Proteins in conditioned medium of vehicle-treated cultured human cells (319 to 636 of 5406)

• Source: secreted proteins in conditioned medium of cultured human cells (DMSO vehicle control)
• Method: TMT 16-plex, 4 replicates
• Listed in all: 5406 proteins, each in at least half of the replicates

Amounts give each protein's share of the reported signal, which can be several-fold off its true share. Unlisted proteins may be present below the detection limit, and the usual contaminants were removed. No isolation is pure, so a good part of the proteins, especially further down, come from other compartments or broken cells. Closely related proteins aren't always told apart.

rank,gene,protein_id,description,abundance (%),usual_location
319,PPA1,Q15181,Inorganic pyrophosphatase,0.05,cytoplasm
320,PTK7,Q13308,Inactive tyrosine-protein kinase 7,0.05,membrane and cell junction
321,EPHA2,P29317,Ephrin type-A receptor 2,0.05,cell membrane and cell projection
322,SHMT2,P34897,"Serine hydroxymethyltransferase, mitochondrial",0.05,mitochondrion and cytoplasm
323,DARS1,P14868,"Aspartate--tRNA ligase, cytoplasmic",0.05,cytoplasm and cytosol
324,ARPC4,P59998,Actin-related protein 2/3 complex subunit 4,0.05,cytoplasm and cytoskeleton
325,HPRT1,P00492,Hypoxanthine-guanine phosphoribosyltransferase,0.049,cytoplasm
326,PC,P11498,"Pyruvate carboxylase, mitochondrial",0.049,mitochondrion
327,CTSB,P07858,Cathepsin B,0.049,lysosome and melanosome
328,PSMA5,P28066,Proteasome subunit alpha type-5,0.049,cytoplasm and nucleus
329,MIF,P14174,Macrophage migration inhibitory factor,0.049,secreted and cytoplasm
330,VDAC1,P21796,Non-selective voltage-gated ion channel VDAC1,0.048,mitochondrion and cell membrane
331,B4GAT1,O43505,"Beta-1,4-glucuronyltransferase 1",0.048,Golgi
332,PYGL,P06737,"Glycogen phosphorylase, liver form",0.048,cytoplasm and cytosol
333,RNH1,P13489,Ribonuclease inhibitor,0.048,cytoplasm and nucleus
334,KARS1,Q15046,Lysine--tRNA ligase,0.048,cytoplasm and cytosol
335,CAPN2,P17655,Calpain-2 catalytic subunit,0.048,cytoplasm and cell membrane
336,ENO2,P09104,Gamma-enolase,0.048,cytoplasm and cell membrane
337,UBE2N,P61088,Ubiquitin-conjugating enzyme E2 N,0.048,nucleus and cytoplasm
338,TXNRD1,Q16881,"Thioredoxin reductase 1, cytoplasmic",0.048,cytoplasm and nucleus
339,EHD1,Q9H4M9,EH domain-containing protein 1,0.048,recycling endosome membrane and early endosome membrane
340,SF3B3,Q15393,Splicing factor 3B subunit 3,0.048,nucleus
341,EIF3A,Q14152,Eukaryotic translation initiation factor 3 subunit A,0.047,cytoplasm
342,HK2,P52789,Hexokinase-2,0.047,mitochondrion and cytoplasm
343,CAPZB,P47756,F-actin-capping protein subunit beta,0.047,cytoplasm and cytoskeleton
344,SERPINE2,P07093,Glia-derived nexin,0.047,secreted and extracellular space
345,ATIC,P31939,Bifunctional purine biosynthesis protein ATIC,0.047,cytoplasm and cytosol
346,HNRNPD,Q14103,Heterogeneous nuclear ribonucleoprotein D0,0.047,nucleus and cytoplasm
347,HNRNPM,P52272,Heterogeneous nuclear ribonucleoprotein M,0.047,nucleus and nucleolus
348,CST2,P09228,Cystatin-SA,0.047,secreted
349,EIF4H,Q15056,Eukaryotic translation initiation factor 4H,0.047,cytoplasm and perinuclear region
350,SERPINH1,P50454,Serpin H1,0.047,endoplasmic reticulum
351,DSG2,Q14126,Desmoglein-2,0.047,cell membrane and cell junction
352,CCT2,P78371,T-complex protein 1 subunit beta,0.046,cytoplasm
353,CPVL,Q9H3G5,Probable serine carboxypeptidase CPVL,0.046,
354,RAB11B,Q15907,Ras-related protein Rab-11B,0.046,recycling endosome membrane and cytoplasmic vesicle
355,PSAT1,Q9Y617,Phosphoserine aminotransferase,0.046,
356,PGD,P52209,"6-phosphogluconate dehydrogenase, decarboxylating",0.046,cytoplasm
357,CFH,P08603,Complement factor H,0.046,secreted
358,TSN,Q15631,Translin,0.046,cytoplasm and nucleus
359,CAD,P27708,Multifunctional protein CAD,0.046,cytoplasm and nucleus
360,MACF1,Q9UPN3,"Microtubule-actin cross-linking factor 1, isoforms 1/2/3/4/5",0.045,cytoplasm and cytoskeleton
361,MET,P08581,Hepatocyte growth factor receptor,0.045,membrane and secreted
362,HNRNPC,P07910,Heterogeneous nuclear ribonucleoproteins C1/C2,0.045,nucleus
363,AP2A1,O95782,AP-2 complex subunit alpha-1,0.044,cell membrane and membrane
364,LTA4H,P09960,Leukotriene A-4 hydrolase,0.044,cytoplasm
365,CTSL,P07711,Procathepsin L,0.044,lysosome and apical cell membrane
366,CCT6A,P40227,T-complex protein 1 subunit zeta,0.044,cytoplasm
367,CORO1C,Q9ULV4,Coronin-1C,0.044,cell membrane and cell projection
368,HSP90AB3P,Q58FF7,Putative heat shock protein HSP 90-beta-3,0.044,cytoplasm
369,HNRNPA3,P51991,Heterogeneous nuclear ribonucleoprotein A3,0.044,nucleus
370,HNRNPL,P14866,Heterogeneous nuclear ribonucleoprotein L,0.044,nucleus and nucleoplasm
371,SRGN,P10124,Serglycin,0.044,cytoplasmic granule and cytolytic granule
372,DHX15,O43143,ATP-dependent RNA helicase DHX15,0.043,nucleus and nucleolus
373,DPP3,Q9NY33,Dipeptidyl peptidase 3,0.043,cytoplasm and cytosol
374,XRCC5,P13010,X-ray repair cross-complementing protein 5,0.043,nucleus and nucleolus
375,IMPDH2,P12268,Inosine-5'-monophosphate dehydrogenase 2,0.043,cytoplasm and nucleus
376,EIF6,P56537,Eukaryotic translation initiation factor 6,0.043,cytoplasm and nucleus
377,EFEMP1,Q12805,EGF-containing fibulin-like extracellular matrix protein 1,0.043,secreted and extracellular space
378,OLA1,Q9NTK5,Obg-like ATPase 1,0.042,cytoplasm and nucleus
379,DAG1,Q14118,Dystroglycan 1,0.042,secreted and extracellular space
380,GALNT10,Q86SR1,Polypeptide N-acetylgalactosaminyltransferase 10,0.042,Golgi
381,CDH11,P55287,Cadherin-11,0.042,cell membrane
382,MMP14,P50281,Matrix metalloproteinase-14,0.042,cell membrane and melanosome
383,DLD,P09622,"Dihydrolipoyl dehydrogenase, mitochondrial",0.042,mitochondrion and nucleus
384,SLC25A5,P05141,ADP/ATP translocase 2,0.042,mitochondrion and membrane
385,PTPRF,P10586,Receptor-type tyrosine-protein phosphatase F,0.042,membrane
386,MTHFD1,P11586,"C-1-tetrahydrofolate synthase, cytoplasmic",0.042,cytoplasm
387,RPS3,P23396,Small ribosomal subunit protein uS3,0.041,cytoplasm and nucleus
388,MUC5AC,P98088,Mucin-5AC,0.041,secreted
389,RPS3A,P61247,Small ribosomal subunit protein eS1,0.041,cytoplasm and nucleus
390,GGCT,O75223,Gamma-glutamylcyclotransferase,0.041,
391,CXCL8,P10145,Interleukin-8,0.041,secreted
392,CAPN1,P07384,Calpain-1 catalytic subunit,0.041,cytoplasm and cell membrane
393,EEA1,Q15075,Early endosome antigen 1,0.041,cytoplasm and early endosome membrane
394,CCT5,P48643,T-complex protein 1 subunit epsilon,0.041,cytoplasm and cytoskeleton
395,EXT1,Q16394,Exostosin-1,0.041,Golgi and endoplasmic reticulum
396,TPR,P12270,Nucleoprotein TPR,0.041,nucleus and nuclear pore complex
397,ILF2,Q12905,Interleukin enhancer-binding factor 2,0.041,nucleus and nucleolus
398,MAP4,P27816,Microtubule-associated protein 4,0.04,cytoplasm and cytoskeleton
399,PSMA6,P60900,Proteasome subunit alpha type-6,0.04,cytoplasm and nucleus
400,CANX,P27824,Calnexin,0.04,endoplasmic reticulum and mitochondrion
401,TXNDC5,Q8NBS9,Thioredoxin domain-containing protein 5,0.04,endoplasmic reticulum
402,PABPC4,Q13310,Polyadenylate-binding protein 4,0.04,cytoplasm
403,BTD,P43251,Biotinidase,0.04,secreted and extracellular space
404,FAM3C,Q92520,Protein FAM3C,0.04,secreted and cytoplasmic vesicle
405,SLC3A2,P08195,Amino acid transporter heavy chain SLC3A2,0.04,apical cell membrane and cell membrane
406,LAMB3,Q13751,Laminin subunit beta-3,0.039,secreted and extracellular space
407,KIF5B,P33176,Kinesin-1 heavy chain,0.039,cytoplasm and cytoskeleton
408,PLXNB2,O15031,Plexin-B2,0.039,cell membrane
409,RBMXL1,Q96E39,"RNA binding motif protein, X-linked-like-1",0.039,nucleus
410,TUBAL3,A6NHL2,Tubulin alpha chain-like 3,0.038,cytoplasm and cytoskeleton
411,LGMN,Q99538,Legumain,0.038,lysosome
412,CBR1,P16152,Carbonyl reductase [NADPH] 1,0.038,cytoplasm
413,FKBP1A,P62942,Peptidyl-prolyl cis-trans isomerase FKBP1A,0.038,cytoplasm and cytosol
414,EPRS1,P07814,Bifunctional glutamate/proline--tRNA ligase,0.038,cytoplasm and cytosol
415,PRDX3,P30048,"Thioredoxin-dependent peroxide reductase, mitochondrial",0.038,mitochondrion and cytoplasm
416,ATP5F1B,P06576,"ATP synthase F(1) complex subunit beta, mitochondrial",0.038,mitochondrion
417,PSMC1,P62191,26S proteasome regulatory subunit 4,0.038,cytoplasm and nucleus
418,IARS1,P41252,"Isoleucine--tRNA ligase, cytoplasmic",0.038,cytoplasm and cytosol
419,EXT2,Q93063,Exostosin-2,0.038,Golgi and endoplasmic reticulum
420,CKAP4,Q07065,Cytoskeleton-associated protein 4,0.038,endoplasmic reticulum and cell membrane
421,COPB2,P35606,Coatomer subunit beta',0.038,cytoplasm and cytosol
422,HMGN2,P05204,Non-histone chromosomal protein HMG-17,0.038,nucleus and cytoplasm
423,SDF4,Q9BRK5,45 kDa calcium-binding protein,0.038,Golgi and cytoplasm
424,PSPC1,Q8WXF1,Paraspeckle component 1,0.038,nucleus and nucleolus
425,SLC25A3,Q00325,Solute carrier family 25 member 3,0.037,mitochondrion
426,LCP1,P13796,Plastin-2,0.037,cytoplasm and cytoskeleton
427,RAB8A,P61006,Ras-related protein Rab-8A,0.037,cell membrane and Golgi
428,MYL6,P60660,Myosin light polypeptide 6,0.037,
429,TRAP1,Q12931,"Heat shock protein 75 kDa, mitochondrial",0.037,mitochondrion
430,IDH1,O75874,Isocitrate dehydrogenase [NADP] cytoplasmic,0.037,cytoplasm and cytosol
431,THOP1,P52888,Thimet oligopeptidase,0.036,cytoplasm
432,SLC25A6,P12236,ADP/ATP translocase 3,0.036,mitochondrion and membrane
433,ERAP1,Q9NZ08,Endoplasmic reticulum aminopeptidase 1,0.036,endoplasmic reticulum
434,HNRNPDL,O14979,Heterogeneous nuclear ribonucleoprotein D-like,0.036,nucleus and cytoplasm
435,PDIA4,P13667,Protein disulfide-isomerase A4,0.036,endoplasmic reticulum and melanosome
436,ERP29,P30040,Endoplasmic reticulum resident protein 29,0.036,endoplasmic reticulum and melanosome
437,RAB8B,Q92930,Ras-related protein Rab-8B,0.036,cell membrane and cytoplasmic vesicle
438,LRP1,Q07954,Prolow-density lipoprotein receptor-related protein 1,0.036,cell membrane and membrane
439,CSPG4,Q6UVK1,Chondroitin sulfate proteoglycan 4,0.036,cell membrane and apical cell membrane
440,IL6ST,P40189,Interleukin-6 receptor subunit beta,0.036,cell membrane and secreted
441,RAB35,Q15286,Ras-related protein Rab-35,0.036,cell membrane and membrane
442,HLA-A,P04439,"HLA class I histocompatibility antigen, A alpha chain",0.036,cell membrane and endoplasmic reticulum
443,CD46,P15529,Membrane cofactor protein,0.035,cytoplasmic vesicle and secretory vesicle
444,PPIL1,Q9Y3C6,Peptidyl-prolyl cis-trans isomerase-like 1,0.035,nucleus
445,APEH,P13798,Acylamino-acid-releasing enzyme,0.035,cytoplasm
446,MXRA8,Q9BRK3,Matrix remodeling-associated protein 8,0.035,cell membrane and cell junction
447,PSMC3,P17980,26S proteasome regulatory subunit 6A,0.035,cytoplasm and nucleus
448,CACYBP,Q9HB71,Calcyclin-binding protein,0.035,nucleus and cytoplasm
449,RCN1,Q15293,Reticulocalbin-1,0.035,endoplasmic reticulum
450,DSTN,P60981,Destrin,0.035,
451,PSMD3,O43242,26S proteasome non-ATPase regulatory subunit 3,0.035,
452,PTBP1,P26599,Polypyrimidine tract-binding protein 1,0.035,nucleus
453,PSMB1,P20618,Proteasome subunit beta type-1,0.035,cytoplasm and nucleus
454,VPS35,Q96QK1,Vacuolar protein sorting-associated protein 35,0.034,cytoplasm and membrane
455,PEPD,P12955,Xaa-Pro dipeptidase,0.034,
456,RAB10,P61026,Ras-related protein Rab-10,0.034,cytoplasmic vesicle membrane and Golgi
457,DHX9,Q08211,ATP-dependent RNA helicase A,0.034,nucleus and nucleoplasm
458,TPP2,P29144,Tripeptidyl-peptidase 2,0.034,cytoplasm and nucleus
459,AHSA1,O95433,Activator of 90 kDa heat shock protein ATPase homolog 1,0.034,cytoplasm and cytosol
460,PSMB7,Q99436,Proteasome subunit beta type-7,0.034,cytoplasm and nucleus
461,CNBP,P62633,CCHC-type zinc finger nucleic acid binding protein,0.034,nucleus and cytoplasm
462,AP2B1,P63010,AP-2 complex subunit beta,0.034,cell membrane and membrane
463,EIF3G,O75821,Eukaryotic translation initiation factor 3 subunit G,0.034,cytoplasm and nucleus
464,MYDGF,Q969H8,Myeloid-derived growth factor,0.034,secreted and endoplasmic reticulum
465,DNASE2,O00115,Deoxyribonuclease-2-alpha,0.033,lysosome
466,MAPRE1,Q15691,Microtubule-associated protein RP/EB family member 1,0.033,cytoplasm and cytoskeleton
467,EIF3L,Q9Y262,Eukaryotic translation initiation factor 3 subunit L,0.033,cytoplasm
468,VEGFA,P15692,"Vascular endothelial growth factor A, long form",0.033,cytoplasm and nucleus
469,RPS9,P46781,Small ribosomal subunit protein uS4,0.033,cytoplasm and nucleus
470,CMBL,Q96DG6,Carboxymethylenebutenolidase homolog,0.033,cytoplasm and cytosol
471,ANP32B,Q92688,Acidic leucine-rich nuclear phosphoprotein 32 family member B,0.033,nucleus and cytoplasm
472,CDH4,P55283,Cadherin-4,0.033,cell membrane
473,ARHGDIB,P52566,Rho GDP-dissociation inhibitor 2,0.033,cytoplasm and cytosol
474,DDT,P30046,D-dopachrome decarboxylase,0.032,cytoplasm
475,CPD,O75976,Carboxypeptidase D,0.032,cell membrane
476,DDX5,P17844,Probable ATP-dependent RNA helicase DDX5,0.032,nucleus and nucleolus
477,RBBP4,Q09028,Histone-binding protein RBBP4,0.032,nucleus and chromosome
478,PRMT5,O14744,Protein arginine N-methyltransferase 5,0.032,cytoplasm and nucleus
479,EFTUD2,Q15029,116 kDa U5 small nuclear ribonucleoprotein component,0.032,nucleus
480,CKB,P12277,Creatine kinase B-type,0.032,cytoplasm and cytosol
481,PCMT1,P22061,Protein-L-isoaspartate(D-aspartate) O-methyltransferase,0.032,cytoplasm and cytosol
482,PRPH,P41219,Peripherin,0.032,cytoplasm and cytoskeleton
483,CAPNS1,P04632,Calpain small subunit 1,0.032,cytoplasm and cell membrane
484,IDE,P14735,Insulin-degrading enzyme,0.032,cytoplasm and cytosol
485,S100A13,Q99584,Protein S100-A13,0.032,cytoplasm and secreted
486,CARS1,P49589,"Cysteine--tRNA ligase, cytoplasmic",0.032,cytoplasm
487,TRIM28,Q13263,Transcription intermediary factor 1-beta,0.032,nucleus
488,RAD23B,P54727,UV excision repair protein RAD23 homolog B,0.031,nucleus and cytoplasm
489,NSDHL,Q15738,"Sterol-4-alpha-carboxylate 3-dehydrogenase, decarboxylating",0.031,endoplasmic reticulum and lipid droplet
490,HNRNPAB,Q99729,Heterogeneous nuclear ribonucleoprotein A/B,0.031,nucleus and cytoplasm
491,RBBP7,Q16576,Histone-binding protein RBBP7,0.031,nucleus
492,ATP2A2,P16615,Sarcoplasmic/endoplasmic reticulum calcium ATPase 2,0.031,endoplasmic reticulum and sarcoplasmic reticulum membrane
493,HADHA,P40939,"Trifunctional enzyme subunit alpha, mitochondrial",0.031,mitochondrion
494,RIPOR1,Q6ZS17,Rho family-interacting cell polarization regulator 1,0.031,cytoplasm and Golgi
495,MYH10,P35580,Myosin-10,0.031,cell projection and lamellipodium
496,CDC37,Q16543,Hsp90 co-chaperone Cdc37,0.031,cytoplasm
497,GCN1,Q92616,Stalled ribosome sensor GCN1,0.031,cytoplasm
498,AK2,P54819,"Adenylate kinase 2, mitochondrial",0.031,mitochondrion
499,XPO1,O14980,Exportin-1,0.031,cytoplasm and nucleus
500,NT5E,P21589,5'-nucleotidase,0.03,cell membrane
501,RAB13,P51153,Ras-related protein Rab-13,0.03,cell membrane and cytoplasmic vesicle membrane
502,GRN,P28799,Progranulin,0.03,secreted and lysosome
503,RPN1,P04843,Dolichyl-diphosphooligosaccharide--protein glycosyltransferase subunit 1,0.03,endoplasmic reticulum and melanosome
504,LAMP2,P13473,Lysosome-associated membrane glycoprotein 2,0.03,lysosome and endosome membrane
505,FEN1,P39748,Flap endonuclease 1,0.03,nucleus and nucleolus
506,GALNT2,Q10471,Polypeptide N-acetylgalactosaminyltransferase 2,0.03,Golgi and secreted
507,PSMC2,P35998,26S proteasome regulatory subunit 7,0.03,cytoplasm
508,CTSA,P10619,Lysosomal protective protein,0.03,lysosome
509,PLBD2,Q8NHP8,Putative phospholipase B-like 2,0.03,lysosome
510,CLSTN3,Q9BQT9,Calsyntenin-3,0.03,postsynaptic cell membrane and endoplasmic reticulum
511,GDF15,Q99988,Growth/differentiation factor 15,0.03,secreted
512,PFKP,Q01813,"ATP-dependent 6-phosphofructokinase, platelet type",0.03,cytoplasm
513,PSMB2,P49721,Proteasome subunit beta type-2,0.03,cytoplasm and nucleus
514,PSME1,Q06323,Proteasome activator complex subunit 1,0.029,
515,FUCA1,P04066,Tissue alpha-L-fucosidase,0.029,lysosome
516,USP14,P54578,Ubiquitin carboxyl-terminal hydrolase 14,0.029,cytoplasm and cell membrane
517,MAN2B1,O00754,Lysosomal alpha-mannosidase,0.029,lysosome
518,RPS7,P62081,Small ribosomal subunit protein eS7,0.029,cytoplasm and cytoskeleton
519,GLUD1,P00367,"Glutamate dehydrogenase 1, mitochondrial",0.029,mitochondrion and endoplasmic reticulum
520,ICAM1,P05362,Intercellular adhesion molecule 1,0.029,membrane
521,THRAP3,Q9Y2W1,Thyroid hormone receptor-associated protein 3,0.029,nucleus and nucleoplasm
522,FUCA2,Q9BTY2,Plasma alpha-L-fucosidase,0.029,secreted
523,SLC25A4,P12235,ADP/ATP translocase 1,0.029,mitochondrion and membrane
524,SDCBP,O00560,Syntenin-1,0.029,cell junction and focal adhesion
525,TNFSF15,O95150,Tumor necrosis factor ligand superfamily member 15,0.029,membrane and secreted
526,DDX3X,O00571,ATP-dependent RNA helicase DDX3X,0.029,cell membrane and nucleus
527,SH3BGRL3,Q9H299,SH3 domain-binding glutamic acid-rich-like protein 3,0.029,cytoplasm and cytosol
528,SRPX,P78539,Sushi repeat-containing protein SRPX,0.029,cell surface
529,CHORDC1,Q9UHD1,Cysteine and histidine-rich domain-containing protein 1,0.029,
530,CORO1B,Q9BR76,Coronin-1B,0.029,cytoplasm and cytoskeleton
531,GSTP1,P09211,Glutathione S-transferase P,0.029,cytoplasm and mitochondrion
532,ERP44,Q9BS26,Endoplasmic reticulum resident protein 44,0.028,endoplasmic reticulum
533,ARF3,P61204,ADP-ribosylation factor 3,0.028,Golgi and cytoplasm
534,ADSS2,P30520,Adenylosuccinate synthetase isozyme 2,0.028,cytoplasm and mitochondrion
535,CLIC4,Q9Y696,Chloride intracellular channel protein 4,0.028,cytoplasm and cytoskeleton
536,MYL12B,O14950,Myosin regulatory light chain 12B,0.028,
537,DKK1,O94907,Dickkopf-related protein 1,0.028,secreted
538,LRRC59,Q96AG4,Leucine-rich repeat-containing protein 59,0.028,microsome membrane and endoplasmic reticulum
539,ATP1A3,P13637,Sodium/potassium-transporting ATPase subunit alpha-3,0.028,cell membrane
540,PAM,P19021,Peptidyl-glycine alpha-amidating monooxygenase,0.028,cytoplasmic vesicle and secretory vesicle membrane
541,H4C1,P62805,Histone H4,0.028,nucleus and chromosome
542,EPHB2,P29323,Ephrin type-B receptor 2,0.028,cell membrane and cell projection
543,UGGT1,Q9NYU2,UDP-glucose:glycoprotein glucosyltransferase 1,0.028,endoplasmic reticulum
544,PDIA6,Q15084,Protein disulfide-isomerase A6,0.028,endoplasmic reticulum and cell membrane
545,QARS1,P47897,Glutamine--tRNA ligase,0.027,cytoplasm and cytosol
546,COPB1,P53618,Coatomer subunit beta,0.027,cytoplasm and Golgi
547,TXNDC17,Q9BRA2,Thioredoxin domain-containing protein 17,0.027,cytoplasm
548,TUFM,P49411,"Elongation factor Tu, mitochondrial",0.027,mitochondrion
549,LARS1,Q9P2J5,"Leucine--tRNA ligase, cytoplasmic",0.027,cytoplasm
550,PPIF,P30405,"Peptidyl-prolyl cis-trans isomerase F, mitochondrial",0.027,mitochondrion
551,EIF2S1,P05198,Eukaryotic translation initiation factor 2 subunit 1,0.027,cytoplasm and stress granule
552,ADAM10,O14672,Disintegrin and metalloproteinase domain-containing protein 10,0.027,cell membrane and Golgi
553,MTHFD1L,Q6UB35,"Monofunctional C1-tetrahydrofolate synthase, mitochondrial",0.027,mitochondrion
554,GART,P22102,Trifunctional purine biosynthetic protein adenosine-3,0.027,
555,PSMA3,P25788,Proteasome subunit alpha type-3,0.027,cytoplasm and nucleus
556,PSMD12,O00232,26S proteasome non-ATPase regulatory subunit 12,0.026,
557,HSPB1,P04792,Heat shock protein beta-1,0.026,cytoplasm and nucleus
558,FUS,P35637,RNA-binding protein FUS,0.026,nucleus
559,DNAJC3,Q13217,DnaJ homolog subfamily C member 3,0.026,endoplasmic reticulum
560,AP2A2,O94973,AP-2 complex subunit alpha-2,0.026,cell membrane and membrane
561,ACO2,Q99798,"Aconitate hydratase, mitochondrial",0.026,mitochondrion
562,ATP1A2,P50993,Sodium/potassium-transporting ATPase subunit alpha-2,0.026,membrane and cell membrane
563,ECHS1,P30084,"Enoyl-CoA hydratase, mitochondrial",0.026,mitochondrion
564,PCBP2,Q15366,Poly(rC)-binding protein 2,0.026,nucleus and cytoplasm
565,MATR3,P43243,Matrin-3,0.026,nucleus
566,SDC4,P31431,Syndecan-4,0.026,membrane and secreted
567,LMO7,Q8WWI1,LIM domain only protein 7,0.026,
568,CSDE1,O75534,Cold shock domain-containing protein E1,0.026,cytoplasm and stress granule
569,PPP1CA,P62136,Serine/threonine-protein phosphatase PP1-alpha catalytic subunit,0.026,cytoplasm and nucleus
570,CDCP1,Q9H5V8,CUB domain-containing protein 1,0.026,cell membrane and secreted
571,BMP1,P13497,Bone morphogenetic protein 1,0.026,Golgi and secreted
572,SF3B1,O75533,Splicing factor 3B subunit 1,0.026,nucleus
573,SCRN1,Q12765,Secernin-1,0.026,cytoplasm
574,ACAA2,P42765,"3-ketoacyl-CoA thiolase, mitochondrial",0.025,mitochondrion
575,OAF,Q86UD1,Out at first protein homolog,0.025,
576,PHB2,Q99623,Prohibitin-2,0.025,mitochondrion and cytoplasm
577,SBDS,Q9Y3A5,Ribosome maturation protein SBDS,0.025,cytoplasm and nucleus
578,NUMA1,Q14980,Nuclear mitotic apparatus protein 1,0.025,nucleus and nucleoplasm
579,HARS2,P49590,"Histidine--tRNA ligase, mitochondrial",0.025,mitochondrion
580,ATRN,O75882,Attractin,0.025,cell membrane and secreted
581,G3BP1,Q13283,Ras GTPase-activating protein-binding protein 1,0.025,cytoplasm and cytosol
582,CALB2,P22676,Calretinin,0.025,synapse and cell projection
583,AARS1,P49588,"Alanine--tRNA ligase, cytoplasmic",0.025,cytoplasm and nucleus
584,PSMD11,O00231,26S proteasome non-ATPase regulatory subunit 11,0.025,nucleus and cytoplasm
585,SERPINB8,P50452,Serpin B8,0.025,cytoplasm
586,PPP1CB,P62140,Serine/threonine-protein phosphatase PP1-beta catalytic subunit,0.025,cytoplasm and nucleus
587,NASP,P49321,Nuclear autoantigenic sperm protein,0.025,cytoplasm and nucleus
588,EIF3B,P55884,Eukaryotic translation initiation factor 3 subunit B,0.025,cytoplasm and stress granule
589,HNRNPH1,P31943,Heterogeneous nuclear ribonucleoprotein H,0.025,nucleus and nucleoplasm
590,MVP,Q14764,Major vault protein,0.025,cytoplasm and nucleus
591,TIPRL,O75663,TIP41-like protein,0.025,cytoplasm
592,ADSL,P30566,Adenylosuccinate lyase,0.025,
593,RAN,P62826,GTP-binding nuclear protein Ran,0.025,nucleus and cytoplasm
594,CTSS,P25774,Cathepsin S,0.024,lysosome and secreted
595,GNPDA1,P46926,Glucosamine-6-phosphate deaminase 1,0.024,cytoplasm
596,SEPTIN7,Q16181,Septin-7,0.024,cytoplasm and chromosome
597,HMGN4,O00479,High mobility group nucleosome-binding domain-containing protein 4,0.024,nucleus
598,RPSA,P08865,Small ribosomal subunit protein uS2,0.024,cell membrane and cytoplasm
599,IMMT,Q16891,MICOS complex subunit MIC60,0.024,mitochondrion
600,PSMB4,P28070,Proteasome subunit beta type-4,0.024,cytoplasm and nucleus
601,CPE,P16870,Carboxypeptidase E,0.024,cytoplasmic vesicle and secretory vesicle
602,CD63,P08962,CD63 antigen,0.024,cell membrane and lysosome
603,ASAH1,Q13510,Acid ceramidase,0.024,lysosome and secreted
604,GLO1,Q04760,Lactoylglutathione lyase,0.024,
605,PCBP1,Q15365,Poly(rC)-binding protein 1,0.024,nucleus and cytoplasm
606,EIF3CL,B5ME19,Eukaryotic translation initiation factor 3 subunit C-like protein,0.024,cytoplasm
607,RAB7A,P51149,Ras-related protein Rab-7a,0.024,cytoplasmic vesicle and phagosome membrane
608,CAST,P20810,Calpastatin,0.024,
609,PRPF19,Q9UMS4,Pre-mRNA-processing factor 19,0.024,nucleus and nucleoplasm
610,PPP1CC,P36873,Serine/threonine-protein phosphatase PP1-gamma catalytic subunit,0.024,cytoplasm and nucleus
611,TAF15,Q92804,TATA-binding protein-associated factor 2N,0.024,nucleus and cytoplasm
612,RPL5,P46777,Large ribosomal subunit protein uL18,0.024,cytoplasm and nucleus
613,ITGB4,P16144,Integrin beta-4,0.024,cell membrane and cell junction
614,EIF2S3,P41091,Eukaryotic translation initiation factor 2 subunit 3,0.023,cytoplasm and cytosol
615,GAR1,Q9NY12,H/ACA ribonucleoprotein complex subunit 1,0.023,nucleus and nucleolus
616,SNRNP200,O75643,U5 small nuclear ribonucleoprotein 200 kDa helicase,0.023,nucleus
617,ACSL3,O95573,Fatty acid CoA ligase Acsl3,0.023,mitochondrion and peroxisome
618,MAPK1,P28482,Mitogen-activated protein kinase 1,0.023,cytoplasm and cytoskeleton
619,ERO1A,Q96HE7,ERO1-like protein alpha,0.023,endoplasmic reticulum and Golgi
620,OGDH,Q02218,2-oxoglutarate dehydrogenase complex component E1,0.023,mitochondrion and nucleus
621,FDPS,P14324,Farnesyl pyrophosphate synthase,0.023,cytoplasm
622,PSMC6,P62333,26S proteasome regulatory subunit 10B,0.023,cytoplasm and nucleus
623,CANT1,Q8WVQ1,Soluble calcium-activated nucleotidase 1,0.023,endoplasmic reticulum and Golgi
624,GFPT1,Q06210,Glutamine--fructose-6-phosphate aminotransferase [isomerizing] 1,0.023,
625,TMEM132A,Q24JP5,Transmembrane protein 132A,0.023,Golgi and endoplasmic reticulum
626,CPOX,P36551,"Oxygen-dependent coproporphyrinogen-III oxidase, mitochondrial",0.023,mitochondrion
627,RAC2,P15153,Ras-related C3 botulinum toxin substrate 2,0.023,cytoplasm
628,LTBP1,Q14766,Latent-transforming growth factor beta-binding protein 1,0.023,secreted and extracellular space
629,TRIP10,Q15642,Cdc42-interacting protein 4,0.023,cytoplasm and cytoskeleton
630,HSPA4L,O95757,Heat shock 70 kDa protein 4L,0.023,cytoplasm and nucleus
631,CAT,P04040,Catalase,0.023,peroxisome
632,BCAM,P50895,Basal cell adhesion molecule,0.023,cell membrane
633,NUDT5,Q9UKK9,ADP-sugar pyrophosphatase,0.023,nucleus
634,PSMC4,P43686,26S proteasome regulatory subunit 6B,0.022,cytoplasm and nucleus
635,OTUB1,Q96FW1,Ubiquitin thioesterase OTUB1,0.022,cytoplasm
636,PSMA1,P25786,Proteasome subunit alpha type-1,0.022,cytoplasm and nucleus